RCCD1 RCC1 domain-containing protein 1, Homo sapiens [A6NED2]

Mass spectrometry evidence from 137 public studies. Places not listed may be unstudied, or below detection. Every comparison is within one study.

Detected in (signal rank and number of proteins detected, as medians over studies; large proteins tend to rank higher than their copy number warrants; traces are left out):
- OVCAR-8 cells: rank 840 of 6000 (1 study)
- soleus muscle: rank 1400 of 5800 (1 study)
- Ewing sarcoma cells: rank 1900 of 7300 (1 study)
- HMC3 cells: rank 2500 of 8200 (1 study)
- HEK293 Flp-In cells: rank 2800 of 8400 (1 study)
- HEK293A cells: rank 2100 of 4400 (1 study)
- jejunal enteroids: rank 2600 of 6700 (1 study)
- Flp-In 293 cells: rank 2800 of 7700 (1 study)
- VL-17A cells: rank 2700 of 6100 (1 study)
- trophectoderm-like cells: rank 3300 of 8600 (1 study)
- IMR-90 cells: rank 3100 of 7500 (1 study)
- 2-cell embryo: rank 2800 of 6100 (1 study)
- breast tumor: rank 2500 of 4600 (1 study)
- germinal vesicle oocytes: rank 3000 of 6000 (1 study)
- Ramos cells: rank 3400 of 6700 (2 studies, 2900 to 3900)
- cervical squamous cell carcinoma cells: rank 3400 of 6300 (1 study)
- QBI-293 cells: rank 3700 of 7000 (1 study)
- Flp-In T-REx 293 cells: rank 4100 of 8300 (1 study)
- OECM-1 cells: rank 3700 of 6700 (1 study)
- MAST109 cells: rank 4300 of 8700 (1 study)
- skin tumor: rank 3800 of 6500 (1 study)
- HEK293T cells: rank 4000 of 7100 (11 studies, middle half 3500 to 4700)
- Mast97 cells: rank 4500 of 8700 (1 study)
- JJN-3 cells: rank 4400 of 8400 (1 study)
- U2OS cells: rank 4700 of 9300 (2 studies, 4400 to 5100)
- HAP1 cells: rank 4500 of 8100 (4 studies, 3900 to 6600)
- A549 cells: rank 4400 of 7700 (12 studies, middle half 4200 to 4800)
- JeKo-1 cells: rank 3800 of 5500 (1 study)
- KCNR cells: rank 4800 of 8700 (1 study)
- cultured cancer cells: rank 4700 of 8300 (1 study)
- jejunal mucosa: rank 4100 of 6400 (1 study)
- K562 cells: rank 4600 of 7900 (4 studies, 4400 to 5200)
- NALM-6 cells: rank 4700 of 8100 (1 study)
- RC-K8 cells: rank 4600 of 7800 (1 study)
- U937 cells: rank 4200 of 6400 (1 study)
- medulloblastoma: rank 4700 of 8200 (1 study)
- LS1034 cells: rank 4600 of 7900 (1 study)
- medulloblastoma tumor: rank 4800 of 8300 (1 study)
- MCF-7 cells: rank 4300 of 6700 (2 studies, 3500 to 5100)
- NCI-H1568 cells: rank 4500 of 7200 (1 study)
- SK-MEL-28 cells: rank 5500 of 11000 (1 study)
- cancer cell lines: rank 4500 of 7300 (1 study)
- HEK293 cells: rank 4700 of 7700 (15 studies, middle half 4000 to 5100)
- SH-SY5Y cells: rank 5000 of 8600 (4 studies, 3900 to 5700)
- NCI-H929 cells: rank 5000 of 8500 (1 study)
- MEL202 R625G-DEG cells: rank 4800 of 7900 (1 study)
- A549 cells (Homo sapiens with Simian adenovirus Y25 with Severe acute respiratory syndrome coronavirus 2): rank 4400 of 6400 (1 study)
- A549-ACE2 cells: rank 4400 of 6300 (1 study)
- HT-1080 cells: rank 5000 of 8200 (1 study)
- SW480 cells: rank 5100 of 8500 (3 studies, 4500 to 5300)
- Jurkat cells: rank 4900 of 7700 (3 studies, 4700 to 5500)
- HMy2.C1R cells: rank 4900 of 7700 (1 study)
- HepG2 cells: rank 5000 of 7800 (5 studies, 4400 to 6200)
- mobilized peripheral blood CD34+ cells: rank 5200 of 8300 (1 study)
- lymphoma cell lines: rank 5500 of 9100 (1 study)
- Huh7 cells: rank 4900 of 7200 (2 studies, 4300 to 5500)
- HCT116 cells: rank 5500 of 9100 (2 studies, 4500 to 6500)
- SW620 cells: rank 5200 of 7900 (1 study)
- induced pluripotent stem cells: rank 5500 of 8800 (4 studies, 4000 to 6300)
- LM2 cells: rank 5100 of 7400 (1 study)
- HaCaT cells: rank 5600 of 9000 (2 studies, 5600 to 5700)
- NB1 cells: rank 5400 of 8300 (2 studies, 4400 to 6400)
- mesenchymal stem cells: rank 5200 of 7500 (1 study)
- U-87 MG cells: rank 5200 of 7400 (1 study)
- HT-29 cells: rank 5900 of 9400 (2 studies, 5700 to 6100)
- LP-1 cells: rank 5500 of 8100 (1 study)
- OPM-2 cells: rank 5500 of 8100 (1 study)
- SK-MEL-2 cells: rank 5600 of 8000 (1 study)
- MDA-MB-231 cells: rank 6100 of 9400 (3 studies, 5200 to 6300)
- iPSC-derived cardiomyocytes: rank 6700 of 11000 (1 study)
- LNCaP cells: rank 6000 of 8800 (1 study)
- embryoid bodies: rank 6300 of 9500 (1 study)
- DLD-1 cells: rank 6300 of 9300 (2 studies, 6200 to 6400)
- NCI-H660 cells: rank 6400 of 9500 (1 study)
- T-REx-293 cells: rank 6200 of 8900 (1 study)
- A375 cells: rank 6300 of 9000 (1 study)
- lung: rank 6700 of 9800 (2 studies, 6000 to 7500)
- LS180 cells: rank 7200 of 11000 (1 study)
- Merkel cell carcinoma xenograft tumor (Homo sapiens with Mus musculus): rank 7300 of 11000 (1 study)

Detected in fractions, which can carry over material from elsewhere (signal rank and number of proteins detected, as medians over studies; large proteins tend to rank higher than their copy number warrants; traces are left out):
- Jurkat cells, extracellular vesicles: rank 850 of 3600 (1 study)

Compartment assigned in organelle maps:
- cytosol (UniProt gives chromosome): U2OS cells, Flp-In 293 cells, HEK293 cells, iNeurons

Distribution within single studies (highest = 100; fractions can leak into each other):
- haematopoietic and lymphoid cancer cell lines 100, autonomic ganglia cancer cell lines 58, lung cancer cell lines 57, soft tissue cancer cell lines 57, down to central nervous system cancer cell lines 31
- HCC2157 cells 100, HCC1937 cells 88, MDA-MB-231 cells 70, HCC1599 cells 67, down to SUM185PE cells 45
- HLE cells 100, HLF cells 81, HuH-6 cells 70, HepG2 cells 58, down to SNU-387 cells 14
- HLE cells 100, HLF cells 81, Huh-6 cells 71, HepG2 cells 58, down to SNU-387 cells 14
- NCI-H1437 cells culture medium 100, NCI-H23 cells culture medium 34, NCI-H1975 cells culture medium 17

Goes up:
- cultured human cells (FamC set); Torin vs DMSO: 1.5x (n=4)
- embryoid bodies differentiated from human H9 embryonic stem cells vs human H9 embryonic stem cells; embryoid body differentiation vs undifferentiated stem cells: 1.4x (n=3)
- H9 human embryonic stem cells differentiating into induced neurons by NGN2 induction; day 4 vs day 0 of neuronal differentiation: 1.5x (n=2)
- H9 human embryonic stem cells differentiating into induced neurons by NGN2 induction; day 6 vs day 0 of neuronal differentiation: 1.4x (n=2)
- H9 human embryonic stem cells differentiating into induced neurons by NGN2 induction; day 8 vs day 0 of neuronal differentiation: 1.5x (n=2)
- H9 human embryonic stem cells differentiating into induced neurons by NGN2 induction; day 10 vs day 0 of neuronal differentiation: 1.5x (n=2)
- H9 human embryonic stem cells differentiating into induced neurons by NGN2 induction; day 12 vs day 0 of neuronal differentiation: 1.3x (n=2)
- human induced pluripotent stem cells 201B7 vs human dermal fibroblasts HDF1388 in culture; iPSC 201B7 vs parental dermal fibroblasts: 1.6x (n=3)
- human induced pluripotent stem cells differentiated into keratinocytes in culture; passage 0 vs day 17 of differentiation: 1.5x (n=5)
- human KOLF2.1J iPSCs differentiated into neurons in culture; day 3 of neuronal differentiation vs undifferentiated iPSCs: 1.8x (n=5)
- human K029A melanoma cells; chronic BRAF-inhibitor resistant vs parental, both DMSO-treated: 1.3x (n=3)
- human OMM2.5 uveal melanoma cells expressing Cas9 with a doxycycline-inducible CDS2 sgRNA; doxycycline-induced CDS2 knockout vs DMSO vehicle: 1.3x (n=3)
- human RWPE-1 benign prostate epithelial cells; KSFM vs MEM culture medium in RWPE-1 cells: 1.7x (n=3)

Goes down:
- human 22Rv1 prostate cancer cells vs human RWPE-1 benign prostate epithelial cells; 22Rv1 prostate cancer cells vs benign RWPE-1 cells, both in MEM: quantified only in RWPE-1 MEM (n=3)
- human A549 cells; influenza A virus infection (18 h) vs mock: 1.9x (n=3)
- human A549-ACE2 cells; tubercidin vs DMSO, SARS-CoV-2 infected: 1.5x (n=4)
- cultured human cells; covalent PIN1 inhibitor CL41 vs DMSO: 2.2x (n=2)
- cultured human cells; covalent PIN1 inhibitor CL71 vs DMSO: 1.8x (n=2)
- cultured human cells; covalent PIN1 inhibitor CL74 vs DMSO: 1.4x (n=2)
- FACS-sorted erythroid cells from in vitro differentiation of human CD34+ hematopoietic stem and progenitor cells; orthochromatic stage vs polychromatophilic stage: 1.6x (n=4)
- human HCCLM3 hepatocellular carcinoma cells; TGFB1 (10 ng/mL, 48 h) vs untreated: 1.9x (n=3)
- human HepG2 cells; JMJD5 knockout vs wild type: 2.3x (n=3)
- human HepG2 cells; JMJD5 (KDM8) knockout vs wild type: 2.8x (n=3)
- human HL-60 acute myeloid leukemia cells; venetoclax-azacitidine resistant subline vs parental: 2.4x (n=4)
- proliferative early-passage human IMR90 lung fibroblasts; DMAG-17 (3 days) vs untreated: 1.8x (n=3)
- human induced pluripotent stem cells differentiated into keratinocytes in culture; day 17 of differentiation vs day 0: 1.7x (n=5)
- human KOLF2.1J iPSCs differentiated into neurons in culture; day 7 of neuronal differentiation vs undifferentiated iPSCs: 1.6x (n=5)
- human KOLF2.1J iPSCs differentiated into neurons in culture; day 10 of neuronal differentiation vs undifferentiated iPSCs: 1.7x (n=5)
- human KOLF2.1J iPSCs differentiated into neurons in culture; day 14 of neuronal differentiation vs undifferentiated iPSCs: 1.6x (n=5)
- human KOLF2.1J iPSCs differentiated into neurons in culture; day 21 of neuronal differentiation vs undifferentiated iPSCs: 1.7x (n=5)
- human Ff-I01 iPSCs differentiated into hepatocyte-like cells in 2D culture; day 4 of differentiation vs day 0 iPSCs: 1.6x (n=2)
- human Ff-I01 iPSCs differentiated into hepatocyte-like cells in 2D culture; day 7 of differentiation vs day 0 iPSCs: 2x (n=3)
- human Ff-I01 iPSCs differentiated into hepatocyte-like cells in 2D culture; day 9 of differentiation vs day 0 iPSCs: 2x (n=3)
- human Ff-I01 iPSCs differentiated into hepatocyte-like cells in 2D culture; day 11 of differentiation vs day 0 iPSCs: 2.2x (n=3); this study has 3 more such comparisons
- human jejunal enteroids derived from adult stem cells; basal-out suspension culture vs Matrigel culture, both in differentiation medium for 6 days: 3x (n=4)
- human jejunal enteroids derived from adult stem cells; apical-out suspension culture vs Matrigel culture, both in differentiation medium for 6 days: 7.1x (n=4)
- human JMSU1 bladder cancer cells; erdafitinib-resistant vs parental: 2x (n=3)
- human LNCaP cells grown in charcoal-stripped serum medium; 10 nM R1881 vs ethanol vehicle: 1.8x (n=3)
- human LNCaP cells; compound T (48 h) vs DMSO: 1.6x (n=3)
- human MDA-MB-231 breast cancer cells; palbociclib (7 days) vs DMSO, in serum-containing medium: 1.4x (n=2)
- human MDA-MB-231 breast cancer cells; palbociclib (7 days) vs DMSO, serum-free medium for the last 24 h: 1.3x (n=3)
- human PANC-1 pancreatic cancer cells; PRLX-93936 (500 nM, 10 h) vs DMSO: 1.8x (n=3)
- human PaTu-8902 pancreatic cancer cells; 500 nM brequinar (7 days) vs DMSO: 1.7x (n=3)
- human PaTu-8902 pancreatic cancer cells; 5 uM brequinar (7 days) vs DMSO: 1.8x (n=3)
- in vitro differentiated human SGBS adipocytes; 10 µM TBBPA vs DMSO (8 days): 1.5x (n=4)
- human SH-SY5Y neuroblastoma cells; differentiation for 10 days vs undifferentiated, wild type: 1.9x (n=3)
- human U1 promonocytic cells latently infected with HIV-1; prostratin vs untreated: 1.3x (n=3)

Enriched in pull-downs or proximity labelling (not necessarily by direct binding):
- anti-Strep pull-downs from human HEK293 Flp-In T-REx cells inducibly expressing SH-tagged bait; SH-SZT2 pull-down (starved) vs SH-GFP pull-down: 6.8x (n=6)

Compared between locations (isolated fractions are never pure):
- Homo sapiens CD4+ T cells; nucleus vs cytosol, resting cells: 4.3x lower (n=3)
- Homo sapiens CD4+ T cells; membrane/organelle fraction vs cytosol, resting cells: 2.5x lower (n=3)
- Homo sapiens; HLE cells vs PH5CH hepatocytes: 2.4x higher (n=3)

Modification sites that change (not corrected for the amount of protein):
- K271 ubiquitination (GlyGly-Lys) (A6NED2): human A549-ACE2 cells; SARS-CoV-2 infection (24 h) vs mock: 1.9x lower (n=4)